== Rattus norvegicus Arhgdib Rho GDP dissociation inhibitor beta ==

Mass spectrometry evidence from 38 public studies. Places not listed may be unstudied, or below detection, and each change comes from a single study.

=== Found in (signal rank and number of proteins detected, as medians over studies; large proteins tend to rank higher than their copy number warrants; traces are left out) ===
thymus	rank 150 of 3800 (1 study)
NR8383 cells	rank 210 of 6000 (1 study)
skin	rank 250 of 780 (1 study)
lung	rank 860 of 7600 (2 studies, 840 to 870)
glomerulus	rank 780 of 6200 (1 study)
bronchoalveolar lavage fluid	rank 400 of 1100 (1 study)
kidney tubules	rank 1200 of 5900 (1 study)
left atrium	rank 1300 of 5600 (1 study)
right atrium	rank 1300 of 5700 (1 study)
cochlea	rank 780 of 2000 (1 study)
skeletal muscle	rank 1000 of 3400 (1 study)
colon	rank 800 of 1800 (1 study)
cardiomyocytes	rank 1500 of 4700 (2 studies)
right ventricle	rank 1600 of 5300 (1 study)
left ventricle	rank 1700 of 5400 (1 study)
kidney	rank 1800 of 5100 (3 studies, 1400 to 1800)
spinal cord	rank 2200 of 6700 (2 studies, 2100 to 2200)
neurointermediate lobe of pituitary	rank 2300 of 7400 (2 studies, 2000 to 2500)
heart left ventricle	rank 1500 of 3100 (2 studies, 1300 to 1800)
liver	rank 1800 of 3700 (5 studies, 1700 to 2200)
heart	rank 2000 of 4400 (5 studies, 580 to 2400)
submandibular gland	rank 2500 of 4700 (1 study)
hippocampus	rank 3400 of 6800 (2 studies, 2900 to 3800)
atrial cardiomyocytes	rank 2800 of 4400 (1 study)

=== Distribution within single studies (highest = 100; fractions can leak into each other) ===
lung 100, skeletal muscle 75, kidney 45, testis 8
microvascular fragment spheroids 100, angiotumoroids 43

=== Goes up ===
angiotumoroid (tumor cells plus microvascular fragments) vs tumor cell spheroid [angiotumoroids of primary rat breast tumor cells co-cultured with adipose-derived microvascular fragments in low-attachment culture vs spheroids of primary rat breast tumor cells grown in low-attachment culture]: quantified only in Angiotumoroid (n=4)
4 h after 13.5 min ischemia-reperfusion vs early time point, without preconditioning [left ventricular myocardium of adult male Sprague-Dawley rats]: 1.4× (n=8)
NHE6 knockout vs wild type [hippocampus of young (1.5-month-old) male rats]: 1.4× (n=7)
NHE6 knockout vs wild type [hippocampus of 8.5-month-old male rats]: 1.8× (n=7)
3 h after oleic acid vs before treatment [lung tissue of rats]: 1.7× (n=3)
Tbx18 transduction vs GFP transduction [neonatal rat ventricular myocytes in culture]: 1.9× (n=5)

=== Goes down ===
angiotumoroid (tumor cells plus microvascular fragments) vs microvascular fragment spheroid [angiotumoroids of primary rat breast tumor cells co-cultured with adipose-derived microvascular fragments in low-attachment culture vs spheroids of rat adipose-derived microvascular fragments grown in low-attachment culture]: 2.3× (n=4)

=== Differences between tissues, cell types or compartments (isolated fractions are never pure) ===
defect callus with scaffold vs contralateral bone, non-diabetic rats, 21 days [femoral bone tissue of rats]: 1.6× lower (n=4)
lung vs kidney [Rattus norvegicus]: 2.1× higher (n=4)
testis vs kidney [Rattus norvegicus]: 5.6× lower (n=4)